# B4DTK7, cDNA FLJ61387, highly similar to Homo sapiens conserved nuclear protein NHN1 (NHN1), mRNA in Homo sapiens

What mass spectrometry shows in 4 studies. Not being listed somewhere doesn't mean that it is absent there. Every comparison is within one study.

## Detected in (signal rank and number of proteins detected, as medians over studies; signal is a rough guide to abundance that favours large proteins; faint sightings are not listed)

T24 cells  no. 1900 of 5700 (1 study)
coronary artery smooth muscle cells  no. 2500 of 4000 (1 study)
craniopharyngioma  no. 3400 of 5300 (1 study)

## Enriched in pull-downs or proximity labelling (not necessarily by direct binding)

anti-FLAG (FLAG-TCF7L1) pull-down vs IgG control, in chromatin immunoprecipitates from doxycycline-induced human H9-TCF7L1 embryonic stem cells: 10× (n=3)